PA3785 – Copper chaperone PCu(A)C in Pseudomonas aeruginosa

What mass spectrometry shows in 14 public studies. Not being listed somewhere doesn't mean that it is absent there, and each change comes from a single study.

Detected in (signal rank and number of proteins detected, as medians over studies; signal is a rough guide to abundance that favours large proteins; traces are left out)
cultured cells — #540 of 2800 (10 studies, middle half 240 to 1000)
intracellular in epithelial cells (Pseudomonas aeruginosa with Homo sapiens) — #730 of 4200 (1 study)
cultured cells (Pseudomonas aeruginosa with Pseudomonas phage phiKZ) — #1200 of 3300 (1 study)

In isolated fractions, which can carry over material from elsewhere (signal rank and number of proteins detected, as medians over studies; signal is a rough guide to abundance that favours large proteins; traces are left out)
cultured cells, culture medium — #64 of 520 (2 studies, 22 to 110)
cultured cells, soluble fraction — #440 of 2200 (1 study)

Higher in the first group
Pseudomonas aeruginosa PAO1 cells; 10 µM D3 vs DMSO: 2.7x (n=4)

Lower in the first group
Pseudomonas aeruginosa clinical isolate LESB58 grown in cation-adjusted Mueller-Hinton broth; piperacillin (4 h) vs untreated 4 h control: 5.1x (n=4)
Pseudomonas aeruginosa cultured in LB medium to early stationary phase; oxaborole-resistant mutant 5 vs wild type: 1.6x (n=4)
Pseudomonas aeruginosa cultured in LB medium to early stationary phase; oxaborole-resistant mutant 7 vs wild type: 1.7x (n=4)
Pseudomonas aeruginosa cultured in LB medium to early stationary phase; oxaborole-resistant mutant 10 vs wild type: 2.3x (n=4)
Pseudomonas aeruginosa cultured in LB medium to early stationary phase; oxaborole-resistant mutant 11 vs wild type: 2.6x (n=4)

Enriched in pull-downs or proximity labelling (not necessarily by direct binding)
probe-labelled, biotin-enriched proteins from Pseudomonas aeruginosa PAO1 cells; heme probe IW02 vs DMSO: 5.2x (n=4)